Cyp2j5 (Cytochrome P450 2J5), Mus musculus

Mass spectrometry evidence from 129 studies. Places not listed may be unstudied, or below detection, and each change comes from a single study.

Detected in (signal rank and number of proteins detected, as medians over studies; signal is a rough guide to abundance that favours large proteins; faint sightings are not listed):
kidney tubules | #540 of 6100 (2 studies, 500 to 580)
kidney | #680 of 4800 (28 studies, middle half 570 to 760)
hepatocytes | #650 of 3900 (5 studies, 500 to 2600)
liver | #820 of 4800 (89 studies, middle half 630 to 1100)
glomerulus | #1100 of 4100 (4 studies, 580 to 2400)
primary hepatocytes | #2100 of 4900 (2 studies, 1400 to 2700)
kidney (Mus musculus with Mouse kidney parvovirus) | #1400 of 2100 (1 study)
small intestine | #2300 of 5200 (1 study)
liver-recruited macrophages | #2200 of 4600 (1 study)
kidney glomerulus | #3200 of 8800 (1 study)
glomeruli | #3500 of 9700 (1 study)
stomach | #3900 of 7700 (2 studies, 3300 to 4500)
hypothalamus | #3500 of 6000 (1 study)
large intestine | #4900 of 7300 (1 study)

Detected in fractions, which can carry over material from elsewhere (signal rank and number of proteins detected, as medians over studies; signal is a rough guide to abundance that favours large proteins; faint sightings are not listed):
kidney, integral membranes | #59 of 1700 (1 study)
liver, cytoplasm | #640 of 6600 (1 study)
liver, mitochondria | #410 of 2300 (4 studies, 360 to 510)
primary hepatocytes, insoluble fraction | #570 of 2200 (1 study)
kidney, nuclear extract | #1400 of 7200 (1 study)
liver, membranes | #990 of 3500 (1 study)
liver, post-nuclear supernatant | #1000 of 3800 (1 study)
liver, nuclear extract | #1400 of 6500 (1 study)

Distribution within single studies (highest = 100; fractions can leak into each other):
liver 100, kidney 95, brain 28
kidney 100
kidney 100, liver 92, brain 23
kidney 100, liver 46, small intestine 23, stomach 16, down to large intestine 7

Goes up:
diet-induced obesity (high-fat diet) vs normal chow control [brown adipose tissue of adult male C57BL/6J mice]: 1.8x (n=6)
4 weeks vs 1 week of age [kidney of C57BL/6J mice]: 3.6x (n=10)
4 weeks vs 1 week of age [liver of C57BL/6J mice]: 2.4x (n=10)
lanifibranor (30 mg/kg, 21 days) vs vehicle [liver of female Lal-/- (lysosomal acid lipase-deficient) mice]: 2.4x (n=4)
p62 S351A knock-in vs p62 wild type, both with hepatocyte Atg7 knockout [cytoplasmic fraction of livers from 3-month-old C57BL/6 mice]: 2.8x
p62 T352A knock-in vs p62 wild type, both with hepatocyte Atg7 knockout [cytoplasmic fraction of livers from 3-month-old C57BL/6 mice]: 2.9x

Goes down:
unilateral ureteral obstruction vs sham operation [kidney of adult mice]: 20x (n=5)
ischemia-reperfusion injury vs sham, both on control diet [kidney of male mice]: 1.7x (n=3)
ischemia-reperfusion injury vs sham, both on methionine-deprived diet [kidney of male mice]: 1.6x (n=3)
DEN-induced tumor vs saline-treated liver [mitochondria isolated from liver of adult C3H/HeJ mice]: 3.8x (n=8)
DEN-induced tumor vs nontumor tissue of DEN-treated mice [mitochondria isolated from liver of adult C3H/HeJ mice]: 2.2x (n=9)
Apc/Smad4 intestinal cancer cachexia vs wild-type littermates, females [liver of C57BL/6N-background mice]: 1.6x (n=2)
Apc/Smad4 intestinal cancer cachexia vs wild-type littermates, males [liver of C57BL/6N-background mice]: 1.6x (n=2)
SEKI melanoma xenograft cachexia vs tumour-free controls, females [liver of BALB/c nude mice]: 1.5x (n=2)
SEKI melanoma xenograft cachexia vs tumour-free controls, males [liver of BALB/c nude mice]: 1.5x (n=2)
CGI-58 ASO vs control ASO, both on CDAHFD [liver of mice fed a choline-deficient, L-amino acid-defined, high-fat diet]: 1.6x (n=6)
CCl4 vs olive oil control [liver of male C57BL/6 mice]: 1.8x (n=3)
hepatocyte Tsc1 knockout with RagA GTP vs wild type [livers of adult female mice after 24 h fasting]: 1.4x (n=4)
high-fat diet vs regular chow diet, 6 months [liver of Ldlr-deficient mice]: 1.6x (n=6)
liver-specific Lonp1 knockout vs wild type [liver of mice]: 2.9x (n=3)
hepatocyte-specific Atg7 knockout vs control [cytoplasmic fraction of livers from 3-month-old C57BL/6 mice]: 3.5x
long-acting glucagon analogue vs vehicle, chow diet [liver of mice]: 2x (n=4)
long-acting glucagon analogue vs vehicle, wild type on high-fat diet [liver of mice]: 2.3x (n=4)
high-fat diet vs normal chow diet [liver of mice]: 1.7x (n=8)

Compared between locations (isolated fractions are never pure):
kidney vs brain [Mus musculus]: 3.3x higher (n=2)
kidney vs brain [Mus musculus]: 4.3x higher (n=2)
liver vs brain [Mus musculus]: 3.5x higher (n=2)
liver vs brain [Mus musculus]: 4x higher (n=2)
lung vs kidney [Mus musculus]: quantified only in kidney (n=3)
lung vs liver [Mus musculus membranes]: quantified only in Liver untreated (n=3)
lung vs liver, ZT7 [Mus musculus nuclear extract]: quantified only in Liver ZT7 (n=3)
lung vs liver, ZT10 [Mus musculus nuclear extract]: quantified only in Liver ZT10 (n=3)